PP_1494 (Response regulator/GGDEF domain protein), Pseudomonas putida

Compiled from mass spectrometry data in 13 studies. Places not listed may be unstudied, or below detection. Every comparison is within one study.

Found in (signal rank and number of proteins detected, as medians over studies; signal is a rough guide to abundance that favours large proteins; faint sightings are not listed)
  cultured cells; #1000 of 2000 (13 studies, middle half 850 to 1100)

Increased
  acetate vs glucose as carbon source — Pseudomonas putida KT2440 wild-type strain cultures — 2.6-fold (n=3)
  glucose with acetate vs glucose alone — Pseudomonas putida KT2440 wild-type strain cultures — 2.1-fold (n=3)

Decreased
  gacA deletion vs parent strain — engineered Pseudomonas putida KT2440 strain 2162 cells — 1.6-fold (n=4)